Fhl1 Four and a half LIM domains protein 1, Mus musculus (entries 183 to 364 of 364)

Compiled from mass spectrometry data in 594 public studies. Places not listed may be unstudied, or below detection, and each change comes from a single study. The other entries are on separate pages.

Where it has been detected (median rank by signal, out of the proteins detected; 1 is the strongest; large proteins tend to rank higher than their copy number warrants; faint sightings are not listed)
• liver [no. 2400 of 5600 (56 studies, middle half 1800 to 3100)]
• spermatogonia [no. 2600 of 5900 (2 studies, 2100 to 3000)]
• cultured microglia [no. 2900 of 7000 (1 study)]
• mIMCD-3 cells [no. 2500 of 5100 (2 studies, 1500 to 3400)]
• inhibitory forebrain neurons [no. 2100 of 3800 (1 study)]
• femur [no. 2200 of 3700 (2 studies, 160 to 4200)]
• splenic red pulp macrophages [no. 2900 of 6400 (1 study)]
• embryonic stem cells [no. 2600 of 5000 (22 studies, middle half 2100 to 2900)]
• submandibular gland [no. 2300 of 3900 (1 study)]
• pluripotent stem cells [no. 3200 of 7000 (1 study)]
• mini-oocytes [no. 3000 of 6000 (1 study)]
• pancreatic islets [no. 3300 of 7200 (4 studies, 1400 to 3600)]
• small cell lung cancer cells [no. 3000 of 5700 (1 study)]
• blood basophils [no. 2400 of 3700 (1 study)]
• NIH-3T3 cells [no. 3300 of 6800 (1 study)]
• liver-recruited macrophages [no. 2700 of 4600 (1 study)]
• hippocampal CA pyramidal cell layer [no. 2500 of 3800 (1 study)]
• forearm bone [no. 3200 of 6400 (1 study)]
• round spermatids [no. 3200 of 6100 (2 studies, 2400 to 4000)]
• pancreatic epithelial cells [no. 3100 of 5400 (1 study)]
• liver sinusoidal endothelial cells [no. 3600 of 6500 (1 study)]
• CGR8 cells [no. 3800 of 6000 (1 study)]
• blood progenitor cells [no. 4700 of 8300 (1 study)]
• bone marrow inflammatory monocytes [no. 4300 of 6700 (1 study)]
• hippocampal graft (Homo sapiens with Mus musculus) [no. 4900 of 7600 (1 study)]

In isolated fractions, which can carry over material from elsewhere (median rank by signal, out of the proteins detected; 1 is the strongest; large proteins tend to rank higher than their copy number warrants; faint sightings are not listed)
• GT1-7 cells, light organelle pellet [no. 48 of 3500 (1 study)]
• lung, nuclear extract [no. 93 of 7400 (1 study)]
• GT1-7 cells, mitochondria [no. 76 of 3400 (1 study)]
• skeletal muscle, myofibrillar fraction [no. 64 of 1100 (1 study)]
• skeletal muscle, soluble fraction [no. 110 of 3100 (1 study)]
• blood plasma, extracellular vesicles [no. 110 of 1500 (1 study)]
• gastrocnemius muscle, soluble fraction [no. 180 of 4300 (1 study)]
• urinary bladder, integral membranes [no. 130 of 1800 (1 study)]
• tail tendon, soluble fraction [no. 220 of 2600 (1 study)]
• embryonic fibroblasts, membranes [no. 280 of 3700 (1 study)]
• skeletal muscle, cytosol [no. 180 of 1500 (1 study)]
• tail tendon, high salt/SDS extract [no. 160 of 1100 (1 study)]
• astrocytes, culture medium [no. 290 of 3400 (1 study)]
• embryonic fibroblasts, cytoplasm [no. 220 of 2000 (1 study)]
• lung, integral membranes [no. 250 of 2200 (1 study)]
• lung, soluble fraction [no. 260 of 1900 (1 study)]
• blood serum, depleted of abundant proteins [no. 180 of 780 (3 studies, 78 to 220)]
• kidney, nuclear extract [no. 600 of 7200 (1 study)]
• skeletal muscle, integral membranes [no. 260 of 1100 (1 study)]
• MIN6 cells, culture medium [no. 260 of 1100 (1 study)]
• lung, insoluble fraction [no. 340 of 2000 (1 study)]
• testis, 80S ribosomes [no. 290 of 1400 (1 study)]
• skeletal muscle, insoluble fraction [no. 350 of 1800 (1 study)]
• brain microvessels, microvascular fragments [no. 910 of 9100 (1 study)]
• heart left ventricle, soluble fraction [no. 610 of 3800 (1 study)]
• C2C12 cells, cytoplasm [no. 830 of 6900 (1 study)]
• spleen, integral membranes [no. 490 of 2200 (1 study)]
• primary myoblasts, cytoplasm [no. 710 of 3800 (1 study)]
• heart, membranes [no. 840 of 4900 (1 study)]
• heart, mitochondria [no. 570 of 2000 (1 study)]
• lung, extracellular vesicles [no. 680 of 2600 (1 study)]
• brain and spinal cord, myelin [no. 960 of 4400 (1 study)]
• frontal cortex, synaptosomes [no. 840 of 3000 (1 study)]
• gonadal white adipocytes, culture medium [no. 1300 of 6900 (1 study)]
• brain, synaptoneurosomes [no. 1000 of 4300 (1 study)]
• early differentiated embryonic stem cells, chromatin [no. 1100 of 4200 (1 study)]
• cortical neuron neurites, neurites [no. 1100 of 4500 (1 study)]
• retina, membranes [no. 1100 of 4200 (1 study)]
• embryonic stem cells, nuclear extract [no. 1100 of 3800 (1 study)]
• hippocampus, synaptosomes [no. 1500 of 5600 (2 studies, 910 to 2100)]
• inferior colliculus, synaptosome-enriched P2 fraction [no. 1400 of 4700 (1 study)]
• cerebral cortex, cytosol [no. 1800 of 8200 (1 study)]
• hippocampus, cytosol [no. 1800 of 7800 (1 study)]
• cerebral cortex, synaptosomes [no. 2000 of 8100 (1 study)]
• striatum, synaptosomes [no. 2100 of 7800 (1 study)]
• embryonic stem cells, chromatin [no. 2300 of 7900 (1 study)]

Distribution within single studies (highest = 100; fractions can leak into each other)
• mesangial cells 100, glomerular endothelial cells 32, podocytes 17
• skeletal muscle 100, lung 93, spleen 42, kidney 30, down to liver 20
• kidney 100, brain 47, liver 21
• lung 100, kidney 14, spleen 1
• skeletal muscle 100, muscle-tendon junction 67, tendon 21
• microglia 100, cultured microglia 82, BV-2 cells 6
• kidney 100, brain 41, liver 21
• skeletal muscle 100, heart 32, stomach 31, large intestine 30, down to liver 2
• paw skin 100, sciatic nerve 63, dorsal root ganglion 17, dorsal spinal cord 14
• fractions of neural stem cells: cytosol 100, whole 40, nucleus 12

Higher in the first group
• secreted proteins in concentrated culture supernatant of mouse 9091 pancreatic cancer cells | trametinib plus nintedanib (3 days) vs untreated | 6.8-fold (n=3)
• secreted proteins in concentrated culture supernatant of mouse 9091 pancreatic cancer cells | trametinib plus nintedanib (7 days) vs untreated | 9.6-fold (n=3)
• B cells purified from lymph nodes of adult C57BL/6 mice | anti-CD40 (40 h) vs naive | quantified only in CD40 (n=3)
• brown adipose tissue of adult male C57BL/6J mice | diet-induced obesity (high-fat diet) vs normal chow control | 4.8-fold (n=6)
• CD8+ T cells from wild-type mice | CD3/CD28 stimulation for 48 h vs not stimulated, Foxk1 knockout | 2.1-fold (n=4)
• EpCAM+ colonic epithelial cells sorted from distal colon of C57BL/6 mice | C. rodentium-attached vs non-attached cells, wild-type infection at 6 dpi | 1.5-fold (n=3)
• immortalized mouse embryonic fibroblasts | Clpp knockout vs control, both with non-targeting siRNA | 2.5-fold (n=3)
• immortalized mouse embryonic fibroblasts | Clpp knockout plus Lonp1 knockdown vs control | 1.9-fold (n=3)
• mouse CCE embryonic stem cells | Lsd1 knockout vs wild type | 2.1-fold (n=4)
• mouse EPP2 pancreatic cancer cells with doxycycline-induced Cas9 | Ctu1 knockout vs control, both DMSO | 2.5-fold (n=5)
• mouse EPP2 pancreatic cancer cells with doxycycline-induced Cas9 | Elp3 knockout vs control, both DMSO | 2.8-fold (n=5)
• mouse EPP2 pancreatic cancer cells with doxycycline-induced Cas9 | 50 nM rapamycin (40 h) vs DMSO in control cells | 2.1-fold (n=5)
• mouse EPP2 pancreatic cancer cells with doxycycline-induced Cas9 | Ctu1 knockout vs control, both with 50 nM rapamycin | 2.2-fold (n=5); this study has 3 more such comparisons
• mouse embryonic stem cell-derived gastruloids | 120 h vs 0 h | 1.6-fold (n=3)
• hearts of 26-day-old Bud23 fl/fl mice | Bud23 knockout (Mck-Cre) vs Cre-negative littermate control | 5.2-fold (n=3)
• heart tissue of mice | heterozygous Chchd10 mutant knock-in vs wild type | 1.4-fold (n=4)
• heart of young mice | cardiac-specific Cox10 knockout vs wild type | 2.3-fold (n=5)
• heart tissue of adult mice | transverse aortic constriction (7 days) vs sham surgery (7 days) | 2.3-fold (n=4)
• hearts of mice | AAV wild-type Rbm20 vs PBS, in wild-type mice | 2.2-fold (n=4)
• hearts of mice | Rbm20-R636Q homozygous (DCM) vs wild type, both given PBS | 2-fold (n=4)
• heart of mice fed regular chow or nicotinamide riboside chow | Taz knockout vs wild type, both on regular chow | 4.6-fold (n=6)
• left ventricular cardiac tissue of six-month-old mice | desmin knock-out vs wild type | 2.2-fold (n=5)
• NP-40 soluble fraction of left ventricles of 14-17 week old mice | Rbm20 P635L knock-in vs wild type | 1.6-fold (n=6)
• NP-40 soluble fraction of left ventricles of 14-17 week old mice | Rbm20 R636Q knock-in vs wild type | 1.9-fold (n=6)
• NP-40 soluble fraction of left ventricles of 14-17 week old mice | Rbm20 knockout vs wild type | 2.1-fold (n=4)
• inguinal white adipose tissue of adult male C57BL/6J mice | high-fat diet-induced obesity vs chow-fed control | 4.5-fold (n=5)
• kidney of C57BL/6J mice | 4 weeks vs 1 week of age | 1.5-fold (n=10)
• whole lenses of postnatal day 30 C57BL/6J mice vs whole lenses of postnatal day 1 C57BL/6J mice | postnatal day 30 vs postnatal day 1, wild type | 1.6-fold (n=3)
• liver of mice | advanced NASH (fibrotic) vs normal | 1.6-fold (n=8)
• mouse MBEC4 brain microvascular endothelial cells | low arginine vs normal arginine medium, both with DMSO | 1.5-fold (n=3)
• SILAC heavy-labelled mouse MIN6 insulinoma cells | obese-mouse adipocyte EVs (ultracentrifugation) vs vehicle | 1.5-fold (n=4)
• oocyte-like cells (mini-oocytes) induced in culture from mouse embryonic stem cells vs fully grown oocytes collected from ovaries of mice | 4F mini-oocytes (day 21) vs in vivo fully grown oocytes | 3-fold (n=3)
• oocyte-like cells (mini-oocytes) induced in culture from mouse embryonic stem cells vs fully grown oocytes collected from ovaries of mice | 8F mini-oocytes (day 21) vs in vivo fully grown oocytes | 3.8-fold (n=3)
• pancreatic islets of female mice | beta-cell Vps41 knockout vs floxed control | 2.4-fold (n=3)
• outer nuclear layer of retinas from 2.5-month-old mice | rod-specific Vhl knockout vs control | 1.7-fold (n=6)
• right ventricle of mice | Pkp2 conditional knockout vs control | 2.1-fold (n=5)
• laser-microdissected type I fibers of soleus and tibialis anterior muscle from mice | homozygous R349P desmin knock-in vs wild type, type I fibers | 2.7-fold (n=3)
• spleen of C57BL/6J mice | 4 weeks vs 1 week of age | 1.9-fold (n=10)
• triceps muscle of mice | exercise training vs sedentary | 1.8-fold (n=5)

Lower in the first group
• 3T3-L1 adipocytes differentiated in culture | Lactobacillus reuteri lysate vs untreated, day 8 of differentiation | 1.9-fold (n=4)
• FACS-sorted blood progenitor cells from mice | GATA-2 -77 enhancer mutant vs wild type | 1.7-fold (n=3)
• carotid artery and aortic vessel segments of ApoE-/- C57BL/6J mice on a high-fat diet after tandem stenosis surgery | unstable plaque vs healthy plaque-free artery | 2.5-fold (n=8)
• decellularized extracellular matrix of colon from mice | DSS colitis day 10 vs healthy | 2.3-fold (n=5)
• decellularized extracellular matrix of colon from mice | DSS colitis day 38 vs healthy | 2.2-fold (n=5)
• EpCAM+ colonic epithelial cells sorted from distal colon of C57BL/6 mice | wild-type C. rodentium-attached cells (6 dpi) vs uninfected | 4.9-fold (n=3)
• EpCAM+ colonic epithelial cells sorted from distal colon of C57BL/6 mice | CRM12 C. rodentium-attached cells (6 dpi) vs uninfected | 3.8-fold (n=3)
• mouse embryonic fibroblasts and early iPSC colonies during reprogramming with Yamanaka factors | CYLD-deficient vs wild-type, day 4 of reprogramming | 1.8-fold (n=3)
• mouse embryonic fibroblasts and early iPSC colonies during reprogramming with Yamanaka factors | day 3 vs day 0 of reprogramming, wild-type | 6.2-fold (n=3)
• mouse embryonic fibroblasts and early iPSC colonies during reprogramming with Yamanaka factors | day 3 vs day 0 of reprogramming, CYLD-deficient | 2-fold (n=3)
• immortalized mouse embryonic fibroblasts | Lonp1 siRNA knockdown (48 h) vs non-targeting siRNA | 1.6-fold (n=3)
• mouse embryonic stem cells (E14TG2a) differentiated towards epiblast-like cells | 72 h of epiblast-like cell induction vs untreated | 2-fold (n=4)
• mouse E14Tg2a embryonic stem cells | epiblast-like stem cells (72 h) vs 2iL ground state | 1.6-fold (n=3)
• female 1.8 XX mouse embryonic stem cells | XO vs XX wild type | 1.6-fold (n=6)
• mouse CCE embryonic stem cells | wild-type LSD1 rescue vs Lsd1 knockout | 2.1-fold (n=4)
• mouse CCE embryonic stem cells | catalytic-mutant LSD1 (A540E/K662A) rescue vs Lsd1 knockout | 1.7-fold (n=4)
• epididymal visceral white adipose tissue of mice | 8 weeks high-fat diet vs 8 weeks regular chow | 9.8-fold (n=5)
• epididymal visceral white adipose tissue of mice | 4 weeks high-fat diet then 4 weeks chow vs 8 weeks regular chow | 6.7-fold (n=5)
• forepaws of mice | RDEB vs wild type, 10 weeks old | 5.3-fold (n=3)
• mouse embryonic stem cell-derived gastruloids | 72 h vs 0 h | 1.7-fold (n=3)
• mouse embryonic stem cell-derived gastruloids | 96 h vs 0 h | 1.7-fold (n=3)
• mouse embryonic stem cell-derived gastruloids | 48 h vs 0 h | 1.7-fold (n=3)
• medium conditioned for 24 h by gonadal white adipose tissue adipocytes from high-fat-diet-fed mice | medium from Atg7 knockout adipocytes vs medium from wild type adipocytes, both on high-fat diet | 4.7-fold (n=4)
• mouse HL-1 cardiomyocyte cells | hypoxia (10% O2) 48 h vs normoxia | 1.7-fold (n=3)
• intestinal epithelial cells isolated from the colon of mice | wild-type Citrobacter rodentium infection vs uninfected | 2.4-fold (n=2)
• extracellular vesicles from J774 mouse macrophage cultures | Coxiella burnetii infection vs uninfected | 1.8-fold
• cultured mouse keratinocytes co-cultured with dermal fibroblasts | Foxn1 overexpression vs GFP control, both in normoxia | 1.5-fold
• kidney of adult mice | unilateral ureteral obstruction vs sham operation | 2-fold (n=5)
• livers of adult female mice after 24 h fasting | hepatocyte Tsc1 knockout with RagA GTP vs wild type | 1.4-fold (n=4)
• neocortex lysate of CD-1 mice | E15.5 vs E14 | 2.7-fold (n=3)
• neocortex lysate of CD-1 mice | P0 vs E17 | 2.3-fold (n=3)
• primary hepatocytes isolated from liver of adult male C57BL/6NTac mice and 2D-cultured vs liver of adult male C57BL/6NTac mice | 24 h 2D culture of primary hepatocytes vs whole liver | quantified only in Liver (n=8)
• tibialis anterior skeletal muscle of adult mice | p300/CBP double knockout (day 3) vs wild type | 1.4-fold (n=3)
• superior mesenteric artery of 14-week-old mice | smooth muscle-specific LRP1 knockout vs wild type | 2.5-fold (n=4)

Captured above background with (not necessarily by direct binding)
• BiCAP GFP-trap pull-downs of FAM134B1-Venus fragment complexes from C2C12 myotubes | doxycycline-induced V2 complementation vs no doxycycline | 2.7-fold (n=4)
• BiCAP GFP-trap pull-downs of FAM134B1-Venus fragment complexes from C2C12 myotubes | FAM134B1/FAM134B2 complex pull-down vs uninduced control | 2.1-fold (n=4)
• anti-GR ChIP pull-downs from mouse embryonic fibroblasts | anti-GR pull-down vs IgG pull-down, in wild-type cells | 4.2-fold (n=3)
• microcystin-LR bead pull-downs from mouse embryonic fibroblasts | microcystin-LR beads vs empty beads, double knockout cells | 2.1-fold (n=3)
• anti-FLAG pull-downs from mouse embryonic fibroblasts | HDAC1-FLAG pull-down vs control pull-down | quantified only in HDAC1-FLAG (n=4)
• streptavidin pull-downs of TurboID-biotinylated proteins from hippocampus-cortex of adult C57BL/6J mice expressing TurboID in neurons after 5 days of biotin in drinking water | BIN1 isoform 1-TurboID vs cytosolic TurboID proximity labeling | 2.3-fold (n=9)

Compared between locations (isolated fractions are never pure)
• Mus musculus synaptic membranes | cerebellum vs hippocampus, males | 2.2-fold higher (n=4)
• Mus musculus | cerebellum vs frontal cortex | 1.6-fold higher (n=8)
• Mus musculus | cTECs vs mTECs | 1.5-fold higher (n=3)
• Mus musculus | distal vs proximal colon epithelium | 2.8-fold higher (n=4)
• FACS-sorted cells from mouse embryonic stem cell-derived gastruloids | BFP-positive vs reporter-negative cells | 2.3-fold lower (n=3)
• Mus musculus | heart vs skeletal muscle | 3.6-fold lower (n=4)
• Mus musculus | kidney vs brain | 2.1-fold higher (n=2)
• Mus musculus | kidney vs brain | 2.4-fold higher (n=2)
• Mus musculus nuclear extract | kidney vs liver, ZT4 | 10-fold higher (n=3)
• Mus musculus nuclear extract | kidney vs liver, ZT7 | 6.1-fold higher (n=3)
• Mus musculus nuclear extract | kidney vs liver, ZT10 | 5-fold higher (n=3)
• Mus musculus | liver vs brain | 2.3-fold lower (n=2)
• Mus musculus | liver vs brain | 1.9-fold lower (n=2)
• Mus musculus | lung vs kidney | 6.1-fold higher (n=3)
• Mus musculus nuclear extract | lung vs liver, ZT7 | 33-fold higher (n=3)
• Mus musculus nuclear extract | lung vs liver, ZT10 | 34-fold higher (n=3)
• Mus musculus | mesangial cells vs endothelial cells | 3.2-fold higher (n=5)
• mouse neural stem cells | nucleus vs whole cell input | 3.1-fold lower (n=4)
• mouse neural stem cells | nucleus vs cytosol | 8.2-fold lower (n=4)
• Mus musculus | epithelial cell-enriched fraction vs whole jejunum tissue | 2.1-fold lower (n=9)
• soleus muscle of mice, dissected into parts | tendon vs central muscle | 4.9-fold lower (n=4)
• soleus muscle of mice, dissected into parts | tendon vs muscle-tendon junction | 3.4-fold lower (n=4)